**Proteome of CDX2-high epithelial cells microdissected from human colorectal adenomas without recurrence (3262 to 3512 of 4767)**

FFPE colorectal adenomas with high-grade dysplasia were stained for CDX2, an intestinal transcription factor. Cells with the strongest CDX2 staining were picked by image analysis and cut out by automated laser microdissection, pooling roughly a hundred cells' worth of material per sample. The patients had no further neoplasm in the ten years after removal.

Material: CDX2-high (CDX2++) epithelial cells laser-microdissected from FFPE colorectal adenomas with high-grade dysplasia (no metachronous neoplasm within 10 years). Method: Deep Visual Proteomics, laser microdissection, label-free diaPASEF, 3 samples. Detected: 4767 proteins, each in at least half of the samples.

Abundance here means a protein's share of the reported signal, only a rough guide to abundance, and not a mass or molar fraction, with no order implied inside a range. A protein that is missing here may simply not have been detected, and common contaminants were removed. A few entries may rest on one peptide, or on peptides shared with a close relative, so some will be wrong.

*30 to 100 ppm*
- A0A087WV05 (c-Myc-binding protein)
- ABAT (4-aminobutyrate aminotransferase, mitochondrial)
- ACSL4 (Long-chain-fatty-acid--CoA ligase 4)
- ACY1 (N-acyl-aliphatic-L-amino acid amidohydrolase)
- ADGRE5 (Adhesion G protein-coupled receptor E5)
- AGFG1 (Arf-GAP domain and FG repeat-containing protein 1)
- AGPAT3 (1-acyl-sn-glycerol-3-phosphate acyltransferase gamma)
- AKR1B10 (Aldo-keto reductase family 1 member B10)
- ANKZF1 (tRNA endonuclease ANKZF1)
- ANP32E (Acidic leucine-rich nuclear phosphoprotein 32 family member E)
- ARHGEF40 (Rho guanine nucleotide exchange factor 40)
- ARHGEF5 (Rho guanine nucleotide exchange factor 5)
- ATG16L1 (Autophagy-related protein 16-1)
- ATG4B (Cysteine protease ATG4B)
- ATG9A (Autophagy-related protein 9A)
- ATL3 (Atlastin-3)
- ATP2B4 (Plasma membrane calcium-transporting ATPase 4)
- ATXN3
- BABAM2 (BRISC and BRCA1-A complex member 2)
- BAZ2A (Bromodomain adjacent to zinc finger domain protein 2A)
- BCKDK (Branched-chain alpha-ketoacid dehydrogenase kinase)
- BCS1L (Mitochondrial chaperone BCS1)
- BRIX1 (Ribosome biogenesis protein BRX1 homolog)
- C2CD5 (C2 domain-containing protein 5)
- CASP8 (Caspase-8)
- CCDC47 (PAT complex subunit CCDC47)
- CDC42EP5 (Cdc42 effector protein 5)
- CDH3 (Cadherin-3)
- CDYL (Chromodomain Y-like protein)
- CENPV (Centromere protein V)
- CEP128 (Centrosomal protein of 128 kDa)
- CHMP6 (Charged multivesicular body protein 6)
- CLIP1 (CAP-Gly domain-containing linker protein 1)
- CLPB (Mitochondrial disaggregase)
- CLPTM1L (Lipid scramblase CLPTM1L)
- COMTD1 (Catechol O-methyltransferase domain-containing protein 1)
- COX7C (Cytochrome c oxidase subunit 7C, mitochondrial)
- CREB1 (Cyclic AMP-responsive element-binding protein 1)
- CTPS2 (CTP synthase 2)
- CTR9 (RNA polymerase-associated protein CTR9 homolog)
- CUSTOS (Protein CUSTOS)
- CUX1 (Protein CASP)
- CXorf38 (Uncharacterized protein CXorf38)
- CYB5R1 (NADH-cytochrome b5 reductase 1)
- CYTH2 (Cytohesin-2)
- CZIB (CXXC motif containing zinc binding protein)
- DCK (Deoxycytidine kinase)
- DDX31
- DHFR (Dihydrofolate reductase)
- DHX32 (Putative pre-mRNA-splicing factor ATP-dependent RNA helicase DHX32)
- DIDO1 (Death-inducer obliterator 1)
- DNAJA1 (DnaJ homolog subfamily A member 1)
- DOCK1 (Dedicator of cytokinesis 1)
- DOCK9 (Dedicator of cytokinesis protein 9)
- DOHH (Deoxyhypusine hydroxylase)
- DOP1B (Protein DOP1B)
- DPH2 (2-(3-amino-3-carboxypropyl)histidine synthase subunit 2)
- DPP4 (Dipeptidyl peptidase 4)
- DPP7 (Dipeptidyl peptidase 2)
- DST (Dystonin)
- DTD1 (D-aminoacyl-tRNA deacylase 1)
- EIF4B (Eukaryotic translation initiation factor 4B)
- ELP1 (Elongator complex protein 1)
- EPN1 (Epsin-1)
- ERBB3 (Receptor tyrosine-protein kinase erbB-3)
- EXOSC5 (Exosome complex component RRP46)
- FARP1 (FERM, ARHGEF and pleckstrin domain-containing protein 1)
- FIS1 (Mitochondrial fission 1 protein)
- FKBP11 (Peptidyl-prolyl cis-trans isomerase FKBP11)
- FMR1 (Fragile X messenger ribonucleoprotein 1)
- FNBP1L (Formin-binding protein 1-like)
- GALC (Galactocerebrosidase)
- GALT (Galactose-1-phosphate uridylyltransferase)
- GBP1 (Guanylate-binding protein 1)
- GCLM (Glutamate--cysteine ligase regulatory subunit)
- GDA (Guanine deaminase)
- GEMIN5 (Gem-associated protein 5)
- GGACT (Gamma-glutamylaminecyclotransferase)
- GIPC1 (PDZ domain-containing protein GIPC1)
- GLUL (Glutamine synthetase)
- GMEB2 (Glucocorticoid modulatory element binding protein 2)
- GOLGA7 (Golgin subfamily A member 7)
- GOSR1 (Golgi SNAP receptor complex member 1)
- GPATCH4 (G patch domain-containing protein 4)
- GPD1 (Glycerol-3-phosphate dehydrogenase [NAD(+)], cytoplasmic)
- GPX4 (Phospholipid hydroperoxide glutathione peroxidase GPX4)
- GRWD1 (Glutamate-rich WD repeat-containing protein 1)
- GYG1 (Glycogenin-1)
- HECTD3 (E3 ubiquitin-protein ligase HECTD3)
- HEXIM1 (Protein HEXIM1)
- HMOX1 (Heme oxygenase 1)
- HOOK1 (Protein Hook homolog 1)
- HPCA (Neuron-specific calcium-binding protein hippocalcin)
- IDI1 (Isopentenyl-diphosphate Delta-isomerase 1)
- IDUA (Alpha-L-iduronidase)
- IGHV1OR15-1 (Immunoglobulin heavy variable 1/OR15-1 (non-functional))
- IGSF8 (Immunoglobulin superfamily member 8)
- ILVBL (2-hydroxyacyl-CoA lyase 2)
- INTS1 (Integrator complex subunit 1)
- IRF2BP1 (Interferon regulatory factor 2-binding protein 1)
- IRS2 (Insulin receptor substrate 2)
- ITGB5 (Integrin beta-5)
- ITPRID2 (Protein ITPRID2)
- ITPRIP (Inositol 1,4,5-trisphosphate receptor-interacting protein)
- ITSN2 (Intersectin-2)
- IWS1 (Protein IWS1 homolog)
- J3KR12 (Uncharacterized protein)
- KATNIP (Katanin-interacting protein)
- KDM2A (Lysine-specific demethylase 2A)
- KEAP1 (Kelch-like ECH-associated protein 1)
- KIF1C (Kinesin-like protein KIF1C)
- KIF2C (Kinesin-like protein KIF2C)
- KIFC1 (Kinesin-like protein KIFC1)
- KPNA1 (Importin subunit alpha-5)
- KYAT3 (Kynurenine--oxoglutarate transaminase 3)
- LETMD1 (LETM1 domain-containing protein 1)
- LPCAT4 (Lysophospholipid acyltransferase LPCAT4)
- LRATD1 (Protein LRATD1)
- LRG1 (Leucine-rich alpha-2-glycoprotein)
- LUZP1 (Leucine zipper protein 1)
- MAN2A1 (Alpha-mannosidase 2)
- MANSC1 (MANSC domain-containing protein 1)
- MAP2K6 (Dual specificity mitogen-activated protein kinase kinase 6)
- MED25 (Mediator of RNA polymerase II transcription subunit 25)
- MEF2D (Myocyte-specific enhancer factor 2D)
- MLF2 (Myeloid leukemia factor 2)
- MMAA (Methylmalonic aciduria type A protein, mitochondrial)
- MOV10 (Helicase MOV-10)
- MRPL48 (Large ribosomal subunit protein mL48)
- MRPS11 (Small ribosomal subunit protein uS11m)
- MRPS14 (Small ribosomal subunit protein uS14m)
- MRPS15 (Small ribosomal subunit protein uS15m)
- MST1R (Macrophage-stimulating protein receptor)
- MT-CYB (Cytochrome b)
- MTHFS (5-formyltetrahydrofolate cyclo-ligase)
- MTOR (Serine/threonine-protein kinase mTOR)
- MVB12A (Multivesicular body subunit 12A)
- MYADM (Myeloid associated differentiation marker)
- MYH10 (Myosin-10)
- MYH11 (Myosin-11)
- MZB1 (Marginal zone B- and B1-cell-specific protein)
- MZT1 (Mitotic-spindle organizing protein 1)
- NAGLU (Alpha-N-acetylglucosaminidase)
- NBEA (Neurobeachin)
- NCAPH (Condensin complex subunit 2)
- NDE1 (Nuclear distribution protein nudE homolog 1)
- NDUFA5 (NADH dehydrogenase [ubiquinone] 1 alpha subcomplex subunit 5)
- NEK9 (Serine/threonine-protein kinase Nek9)
- NFKB2 (Nuclear factor NF-kappa-B p100 subunit)
- NIPBL (Nipped-B-like protein)
- NLRX1 (NLR family member X1)
- NOC2L (Nucleolar complex protein 2 homolog)
- NOL8 (Nucleolar protein 8)
- NOM1 (Nucleolar MIF4G domain-containing protein 1)
- NOP10 (H/ACA ribonucleoprotein complex subunit 3)
- NOX1 (NADPH oxidase 1)
- NPLOC4 (Nuclear protein localization protein 4 homolog)
- NRAS (GTPase NRas)
- NRBP1 (Nuclear receptor-binding protein)
- NT5DC1 (5'-nucleotidase domain-containing protein 1)
- OASL (2'-5'-oligoadenylate synthase-like protein)
- PAAF1 (Proteasomal ATPase-associated factor 1)
- PDCL3 (Phosducin-like protein 3)
- PDLIM7 (PDZ and LIM domain protein 7)
- PDS5A (Sister chromatid cohesion protein PDS5 homolog A)
- PDS5B (Sister chromatid cohesion protein PDS5 homolog B)
- PEX11B (Peroxisomal membrane protein 11B)
- PHF6 (PHD finger protein 6)
- PICK1 (PRKCA-binding protein)
- PNPO (Pyridoxine-5'-phosphate oxidase)
- POFUT1 (GDP-fucose protein O-fucosyltransferase 1)
- POLR3C (DNA-directed RNA polymerase III subunit RPC3)
- PPFIBP2 (Liprin-beta-2)
- PPIL3 (Peptidyl-prolyl cis-trans isomerase-like 3)
- PPL (Periplakin)
- PPM1H (Protein phosphatase 1H)
- PPP2R5A (Serine/threonine-protein phosphatase 2A 56 kDa regulatory subunit alpha isoform)
- PPP2R5E (Serine/threonine-protein phosphatase 2A 56 kDa regulatory subunit epsilon isoform)
- PRIM2 (DNA primase large subunit)
- PRXL2A (Peroxiredoxin-like 2A)
- PTPN2 (Tyrosine-protein phosphatase non-receptor type 2)
- PTPRA (Receptor-type tyrosine-protein phosphatase alpha)
- PTPRE (Receptor-type tyrosine-protein phosphatase epsilon)
- PTPRK (Receptor-type tyrosine-protein phosphatase kappa)
- PURA (Transcriptional activator protein Pur-alpha)
- PXN (Paxillin)
- PYGL (Glycogen phosphorylase, liver form)
- RAB13 (Ras-related protein Rab-13)
- RAB23 (Ras-related protein Rab-23)
- RABGAP1 (Rab GTPase-activating protein 1)
- RARS2 (Probable arginine--tRNA ligase, mitochondrial)
- RAVER2 (Ribonucleoprotein PTB-binding 2)
- RBM5 (RNA-binding protein 5)
- REG4 (Regenerating islet-derived protein 4)
- REL (Proto-oncogene c-Rel)
- REPS1 (RalBP1-associated Eps domain-containing protein 1)
- RETSAT (All-trans-retinol 13,14-reductase)
- RHOT1 (Mitochondrial Rho GTPase)
- RPAP3 (RNA polymerase II-associated protein 3)
- RPRD2 (Regulation of nuclear pre-mRNA domain-containing protein 2)
- RPS6KA1 (Ribosomal protein S6 kinase alpha-1)
- S100A9 (Protein S100-A9)
- SAP18 (Histone deacetylase complex subunit SAP18)
- SCRN2 (Secernin-2)
- SCYL1 (N-terminal kinase-like protein)
- SEPHS2 (Selenide, water dikinase 2)
- SLC25A33 (Solute carrier family 25 member 33)
- SLC25A4 (ADP/ATP translocase 1)
- SLC38A10 (Solute carrier family 38 member 10)
- SLMAP (Sarcolemmal membrane-associated protein)
- SMG6 (Telomerase-binding protein EST1A)
- SPNS1 (Protein spinster homolog 1)
- SPTLC2 (Serine palmitoyltransferase 2)
- SRSF2 (Serine/arginine-rich splicing factor 2)
- STXBP1 (Syntaxin-binding protein 1)
- SUN1 (SUN domain-containing protein 1)
- TBC1D15 (TBC1 domain family member 15)
- TBC1D17 (TBC1 domain family member 17)
- TEP1 (Telomerase protein component 1)
- TFCP2 (Alpha-globin transcription factor CP2)
- THG1L (Probable tRNA(His) guanylyltransferase)
- THNSL1 (Threonine synthase-like 1)
- TLN2 (Talin-2)
- TMTC3 (Protein O-mannosyl-transferase TMTC3)
- TOR1AIP2 (Torsin-1A-interacting protein 2)
- TRADD (Tumor necrosis factor receptor type 1-associated DEATH domain protein)
- TRRAP (Transformation/transcription domain-associated protein)
- TRUB1 (Pseudouridylate synthase TRUB1)
- TTR (Transthyretin)
- TUBGCP2 (Gamma-tubulin complex component 2)
- UBA7 (Ubiquitin-like modifier-activating enzyme 7)
- UBXN6 (UBX domain-containing protein 6)
- UQCR10 (Cytochrome b-c1 complex subunit 9)
- URB2 (Unhealthy ribosome biogenesis protein 2 homolog)
- USP8 (Ubiquitin carboxyl-terminal hydrolase 8)
- VAMP2 (Vesicle-associated membrane protein 2)
- VPS11
- VRK1 (Serine/threonine-protein kinase VRK1)
- VSIG2 (V-set and immunoglobulin domain-containing protein 2)
- WASHC5 (WASH complex subunit 5)
- WIZ (Protein Wiz)
- WTAP (Pre-mRNA-splicing regulator WTAP)
- XAB2 (Pre-mRNA-splicing factor SYF1)
- XPO4 (Exportin-4)
- YIPF6 (Protein YIPF6)
- YME1L1 (ATP-dependent zinc metalloprotease YME1L1)
- YY1 (Transcriptional repressor protein YY1)
- ZC3H14 (Zinc finger CCCH domain-containing protein 14)
- ZDHHC20 (Palmitoyltransferase ZDHHC20)
- ZFPL1 (Zinc finger protein-like 1)
- ZNF185 (Zinc finger protein 185)